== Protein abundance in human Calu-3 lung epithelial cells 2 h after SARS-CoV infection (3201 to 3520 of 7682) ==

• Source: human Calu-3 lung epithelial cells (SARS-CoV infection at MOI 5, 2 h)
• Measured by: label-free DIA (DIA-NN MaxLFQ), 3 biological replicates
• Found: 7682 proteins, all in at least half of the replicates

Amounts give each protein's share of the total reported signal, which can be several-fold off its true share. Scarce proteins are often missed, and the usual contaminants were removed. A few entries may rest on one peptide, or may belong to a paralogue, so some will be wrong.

LSM14B [Q9BX40]: 35 ppm; CUL5 [Q93034]: 35 ppm; COQ8B [Q96D53]: 35 ppm; PTDSS1 [P48651]: 35 ppm; BRCC3 [P46736]: 35 ppm; CAP2 [P40123]: 35 ppm; RAP2C [Q9Y3L5]: 35 ppm; FUCA2 [Q9BTY2]: 35 ppm; GTF2A2 [P52657]: 35 ppm; SMNDC1 [O75940]: 35 ppm; VAC14 [Q08AM6]: 35 ppm; APLP2 [Q06481]: 35 ppm; LARP7 [Q4G0J3]: 35 ppm; IPO8 [O15397]: 35 ppm; ANKFY1 [Q9P2R3]: 35 ppm; DDX52 [Q9Y2R4]: 35 ppm; UBXN7 [O94888]: 35 ppm; USP15 [Q9Y4E8]: 35 ppm; LRRC20 [Q8TCA0]: 35 ppm; YME1L1 [Q96TA2]: 34 ppm; TMC5 [Q6UXY8]: 34 ppm; HYPK [Q9NX55]: 34 ppm.
BRAT1 [Q6PJG6]: 34 ppm; NOA1 [Q8NC60]: 34 ppm; IQGAP3 [Q86VI3]: 34 ppm; USP24 [Q9UPU5]: 34 ppm; UQCC1 [Q9NVA1]: 34 ppm; ABLIM1 [O14639]: 34 ppm; ROCK2 [O75116]: 34 ppm; NRBP1 [Q9UHY1]: 34 ppm; SEH1L [Q96EE3]: 34 ppm; PPM1A [P35813]: 34 ppm; GNAQ [P50148]: 34 ppm; KIF4A [O95239]: 34 ppm; PPM1H [Q9ULR3]: 34 ppm; SLC44A2 [Q8IWA5]: 34 ppm; DHRS4 [Q9BTZ2]: 34 ppm; OAS2 [P29728]: 34 ppm; CDK5 [Q00535]: 34 ppm; COG1 [Q8WTW3]: 34 ppm; MEAK7 [Q6P9B6]: 34 ppm; PUM1 [Q14671]: 34 ppm; TIMM21 [Q9BVV7]: 34 ppm; TVP23C [Q96ET8]: 34 ppm.
TRIR [Q9BQ61]: 34 ppm; DHX37 [Q8IY37]: 34 ppm; MTA3 [Q9BTC8]: 34 ppm; THOC1 [Q96FV9]: 34 ppm; GLUD2 [P49448]: 34 ppm; HPDL [Q96IR7]: 34 ppm; CDK9 [P50750]: 34 ppm; WDR46 [O15213]: 34 ppm; COBLL1 [Q53SF7]: 34 ppm; NMRAL1 [Q9HBL8]: 34 ppm; GTF3C1 [Q12789]: 34 ppm; GTF2F1 [P35269]: 34 ppm; ADISSP [Q9GZN8]: 34 ppm; EEF2K [O00418]: 34 ppm; FAM114A2 [Q9NRY5]: 34 ppm; MSTO1 [Q9BUK6]: 34 ppm; UCK2 [Q9BZX2]: 34 ppm; SWAP70 [Q9UH65]: 34 ppm; WDR13 [Q9H1Z4]: 34 ppm; BMS1 [Q14692]: 34 ppm; TRMT5 [Q32P41]: 34 ppm; CDKAL1 [Q5VV42]: 34 ppm.
DIS3 [Q9Y2L1]: 34 ppm; GSTT1 [P30711]: 34 ppm; DUSP12 [Q9UNI6]: 34 ppm; CCDC25 [Q86WR0]: 34 ppm; PHKA2 [P46019]: 34 ppm; PXMP2 [Q9NR77]: 34 ppm; TRAPPC8 [Q9Y2L5]: 34 ppm; RNF20 [Q5VTR2]: 34 ppm; FRRS1 [Q6ZNA5]: 34 ppm; TRIP13 [Q15645]: 34 ppm; SLC20A2 [Q08357]: 34 ppm; BICC1 [Q9H694]: 34 ppm; LARP4 [Q71RC2]: 34 ppm; TRAPPC5 [Q8IUR0]: 34 ppm; NOM1 [Q5C9Z4]: 34 ppm; FKBP11 [Q9NYL4]: 34 ppm; ELMO3 [Q96BJ8]: 34 ppm; LIMCH1 [Q9UPQ0]: 33 ppm; CLASP1 [Q7Z460]: 33 ppm; EXOSC3 [Q9NQT5]: 33 ppm; DTX3L [Q8TDB6]: 33 ppm; TMEM30B [Q3MIR4]: 33 ppm.
FAM98C [Q17RN3]: 33 ppm; KIAA1217 [Q5T5P2]: 33 ppm; NUP188 [Q5SRE5]: 33 ppm; SLC39A10 [Q9ULF5]: 33 ppm; MPRIP [Q6WCQ1]: 33 ppm; ANLN [H7C1C2]: 33 ppm; AKAP8L [Q9ULX6]: 33 ppm; PALS2 [Q9NZW5]: 33 ppm; EXOC5 [O00471]: 33 ppm; SETD3 [Q86TU7]: 33 ppm; WDR75 [Q8IWA0]: 33 ppm; PARP9 [Q8IXQ6]: 33 ppm; PLAU [P00749]: 33 ppm; RDH14 [Q9HBH5]: 33 ppm; CDC42BPB [Q9Y5S2]: 33 ppm; COPG2 [Q9UBF2]: 33 ppm; PTK7 [Q13308]: 33 ppm; ELAC2 [Q9BQ52]: 33 ppm; MEMO1 [Q9Y316]: 33 ppm; CTR9 [Q6PD62]: 33 ppm; TCEAL4 [Q96EI5]: 33 ppm; EXOC6 [Q8TAG9]: 33 ppm.
OPA3 [Q9H6K4]: 33 ppm; TRAF2 [Q12933]: 33 ppm; DYNLT1 [P63172]: 33 ppm; AIFM2 [Q9BRQ8]: 33 ppm; KIAA0319L [Q8IZA0]: 33 ppm; STX5 [Q13190]: 33 ppm; ZC3H7B [Q9UGR2]: 33 ppm; CDK7 [P50613]: 33 ppm; CCDC93 [Q567U6]: 33 ppm; LANCL2 [Q9NS86]: 33 ppm; TIMP2 [P16035]: 33 ppm; ACADS [P16219]: 33 ppm; PPIL4 [Q8WUA2]: 33 ppm; SIGMAR1 [Q99720]: 33 ppm; ELF3 [P78545]: 33 ppm; FAM114A1 [Q8IWE2]: 33 ppm; MOCS3 [O95396]: 33 ppm; ARAF [P10398]: 33 ppm; PDF [Q9HBH1]: 33 ppm; ACADSB [P45954]: 33 ppm; SIRT5 [Q9NXA8]: 33 ppm; SOS2 [Q07890]: 33 ppm.
TM7SF2 [O76062]: 33 ppm; COG2 [Q14746]: 33 ppm; NOL6 [Q9H6R4]: 33 ppm; RELCH [Q9P260]: 33 ppm; GTF2E1 [P29083]: 33 ppm; CDK6 [Q00534]: 33 ppm; TUBB4A [P04350]: 33 ppm; WDR26 [Q9H7D7]: 33 ppm; PSMG2 [Q969U7]: 33 ppm; STBD1 [O95210]: 33 ppm; DPF2 [Q92785]: 33 ppm; XPO4 [Q9C0E2]: 33 ppm; ATP6V1D [Q9Y5K8]: 33 ppm; ALOX5 [P09917]: 33 ppm; PDPR [Q8NCN5]: 33 ppm; SLC67A1 [Q96BI1]: 33 ppm; MED1 [Q15648]: 33 ppm; ANK1 [P16157]: 33 ppm; RAB32 [Q13637]: 33 ppm; SMCHD1 [A6NHR9]: 33 ppm; CHID1 [Q9BWS9]: 33 ppm; LAS1L [Q9Y4W2]: 33 ppm.
FGF2 [P09038]: 33 ppm; RPAP3 [Q9H6T3]: 33 ppm; ASH2L [Q9UBL3]: 33 ppm; EXOC7 [Q9UPT5]: 33 ppm; STAM [Q92783]: 32 ppm; NDUFA7 [O95182]: 32 ppm; TNPO2 [O14787]: 32 ppm; PNPLA2 [Q96AD5]: 32 ppm; BCL7A [Q4VC05]: 32 ppm; F13A1 [P00488]: 32 ppm; SUMF1 [Q8NBK3]: 32 ppm; PRPF38A [Q8NAV1]: 32 ppm; GATB [O75879]: 32 ppm; B3GNT3 [Q9Y2A9]: 32 ppm; PRKD2 [Q9BZL6]: 32 ppm; DCAF8 [Q5TAQ9]: 32 ppm; USF2 [Q15853]: 32 ppm; PITPNA [Q00169]: 32 ppm; VKORC1L1 [A0A3B3ISV4]: 32 ppm; SDCBP2 [Q9H190]: 32 ppm; CYFIP2 [Q96F07]: 32 ppm; TMEM70 [Q9BUB7]: 32 ppm.
GGA1 [Q9UJY5]: 32 ppm; GPATCH1 [Q9BRR8]: 32 ppm; KCMF1 [Q9P0J7]: 32 ppm; COMMD2 [Q86X83]: 32 ppm; TBC1D5 [Q92609]: 32 ppm; ACTB [P60709]: 32 ppm; DCAF13 [Q9NV06]: 32 ppm; NAA10 [P41227]: 32 ppm; UTP20 [O75691]: 32 ppm; DSC2 [Q02487]: 32 ppm; H2BC1 [Q96A08]: 32 ppm, seen in 2 of 3; RBM28 [Q9NW13]: 32 ppm; COQ5 [Q5HYK3]: 32 ppm; ANKZF1 [Q9H8Y5]: 32 ppm; ITGB5 [P18084]: 32 ppm; TPMT [P51580]: 32 ppm; PALM2AKAP2 [Q9Y2D5]: 32 ppm; PRKAG1 [P54619]: 32 ppm; FAM98A [Q8NCA5]: 32 ppm; USP47 [Q96K76]: 32 ppm; HSP90AB4P [Q58FF6]: 32 ppm; CEP170 [Q5SW79]: 32 ppm.
PIK3R4 [Q99570]: 32 ppm; FUT8 [Q9BYC5]: 32 ppm; MACC1 [Q6ZN28]: 32 ppm; FAM83G [A6ND36]: 32 ppm; GBF1 [Q92538]: 32 ppm; UBE3C [Q15386]: 32 ppm; GRHL2 [Q6ISB3]: 32 ppm; SCARB1 [Q8WTV0]: 32 ppm; UBE2R2 [Q712K3]: 32 ppm; RMDN1 [Q96DB5]: 32 ppm; GNPAT [O15228]: 32 ppm; DHTKD1 [Q96HY7]: 32 ppm; SORBS3 [O60504]: 32 ppm; OVCA2 [Q8WZ82]: 32 ppm; TFPI2 [P48307]: 32 ppm; EIF3C [Q99613]: 32 ppm; NUP58 [Q9BVL2]: 32 ppm; THOC5 [Q13769]: 32 ppm; EPS15L1 [Q9UBC2]: 32 ppm; RAP1GDS1 [P52306]: 32 ppm; RRP7A [Q9Y3A4]: 32 ppm; ACAD11 [Q709F0]: 32 ppm.
CIAO2B [Q9Y3D0]: 32 ppm; ALDH16A1 [Q8IZ83]: 32 ppm; PPP2R5C [Q13362]: 31 ppm; DNAJC1 [Q96KC8]: 31 ppm; KPNA1 [P52294]: 31 ppm; CGGBP1 [Q9UFW8]: 31 ppm; ACBD5 [Q5T8D3]: 31 ppm; TMEM160 [Q9NX00]: 31 ppm; RBM7 [Q9Y580]: 31 ppm; HSD17B2 [P37059]: 31 ppm; EIF1AD [Q8N9N8]: 31 ppm; SCYL1 [Q96KG9]: 31 ppm; MDN1 [Q9NU22]: 31 ppm; H1-1 [Q02539]: 31 ppm; IGF2BP1 [Q9NZI8]: 31 ppm; GPX1 [P07203]: 31 ppm; GPD1L [Q8N335]: 31 ppm; SCLY [Q96I15]: 31 ppm; GALNS [P34059]: 31 ppm; ERAL1 [O75616]: 31 ppm; IPO11 [Q9UI26]: 31 ppm; ABCB7 [O75027]: 31 ppm.
LAMB1 [P07942]: 31 ppm; AK6 [Q9Y3D8]: 31 ppm; CSNK1D [P48730]: 31 ppm; VPS52 [Q8N1B4]: 31 ppm; CLIP4 [Q8N3C7]: 31 ppm; BABAM2 [Q9NXR7]: 31 ppm; EI24 [O14681]: 31 ppm; DHRS3 [O75911]: 31 ppm; STARD9 [Q9P2P6]: 31 ppm; PTPMT1 [Q8WUK0]: 31 ppm; MDC1 [Q14676]: 31 ppm; DBT [P11182]: 31 ppm; NIP7 [Q9Y221]: 31 ppm; PPP2R5A [Q15172]: 31 ppm; TTC4 [O95801]: 31 ppm; BUD31 [P41223]: 31 ppm; MKKS [Q9HB66]: 31 ppm; RRP1B [Q14684]: 31 ppm; ZC3H4 [Q9UPT8]: 31 ppm; LMCD1 [Q9NZU5]: 31 ppm; WIPI2 [Q9Y4P8]: 31 ppm; SNX33 [Q8WV41]: 31 ppm.
STARD10 [Q9Y365]: 31 ppm; ASPSCR1 [Q9BZE9]: 31 ppm; FLYWCH2 [Q96CP2]: 31 ppm; ITPK1 [Q13572]: 31 ppm; CORO2A [Q92828]: 31 ppm; FAM91A1 [Q658Y4]: 31 ppm; IAH1 [Q2TAA2]: 31 ppm; SPRYD7 [Q5W111]: 31 ppm; CEMIP2 [Q9UHN6]: 31 ppm; DHODH [Q02127]: 31 ppm; ISY1 [Q9ULR0]: 31 ppm; FAT1 [Q14517]: 31 ppm; NBEAL2 [Q6ZNJ1]: 31 ppm; PPP2R5E [Q16537]: 31 ppm; MRPS21 [P82921]: 31 ppm; COPS7A [Q9UBW8]: 31 ppm; DCAF7 [P61962]: 31 ppm; SLC17A5 [Q9NRA2]: 31 ppm; SMARCD2 [Q92925]: 31 ppm; GCC1 [Q96CN9]: 31 ppm; GAPVD1 [Q14C86]: 31 ppm; YEATS4 [O95619]: 30 ppm.
TSPAN15 [O95858]: 30 ppm; TFB2M [Q9H5Q4]: 30 ppm; SDHC [Q99643]: 30 ppm; MRPS14 [O60783]: 30 ppm; CARM1 [Q86X55]: 30 ppm; ACOT1 [Q86TX2]: 30 ppm; GUK1 [Q16774]: 30 ppm; ITSN2 [Q9NZM3]: 30 ppm; UTP15 [Q8TED0]: 30 ppm; FCF1 [Q9Y324]: 30 ppm; DTD1 [Q8TEA8]: 30 ppm; IFIT1 [P09914]: 30 ppm; HYI [Q5T013]: 30 ppm; DOCK5 [Q9H7D0]: 30 ppm; NOL11 [Q9H8H0]: 30 ppm; DCTN6 [O00399]: 30 ppm; NOL9 [Q5SY16]: 30 ppm; ALDH3A2 [P51648]: 30 ppm; KGD4 [P82909]: 30 ppm; GOLGA5 [Q8TBA6]: 30 ppm; PEX14 [O75381]: 30 ppm; STRIP1 [Q5VSL9]: 30 ppm.
RAB23 [Q9ULC3]: 30 ppm; LAMB2 [P55268]: 30 ppm; STING1 [Q86WV6]: 30 ppm; ATG16L1 [Q676U5]: 30 ppm; CEACAM7 [Q14002]: 30 ppm; ESRP2 [Q9H6T0]: 30 ppm; PPFIA1 [Q13136]: 30 ppm; AATF [Q9NY61]: 30 ppm; PGGT1B [P53609]: 30 ppm; TP53I3 [Q53FA7]: 30 ppm; ABCC1 [P33527]: 30 ppm; GOLT1B [Q9Y3E0]: 30 ppm.